# Zinc finger protein 518B (Zfp518b), Mus musculus

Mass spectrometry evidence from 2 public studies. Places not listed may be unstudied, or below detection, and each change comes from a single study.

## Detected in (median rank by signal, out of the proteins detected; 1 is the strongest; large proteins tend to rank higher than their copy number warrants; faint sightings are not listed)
  posterior presomitic mesoderm  #4900 of 7400 (1 study)
  anterior presomitic mesoderm  #5200 of 7500 (1 study)
  somites  #5300 of 7800 (1 study)

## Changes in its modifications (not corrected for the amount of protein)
  T275 phosphorylation (J3QPN0): quiescent primary lung fibroblasts from mice, grown to confluence in culture | 450 mOsm/l medium vs 350 mOsm/l control, both at 37 °C | 3.3-fold lower (n=2)
  T275 phosphorylation (J3QPN0): quiescent primary lung fibroblasts from mice, grown to confluence in culture | 32 °C vs 37 °C, both in 350 mOsm/l medium | 2.4-fold lower (n=2)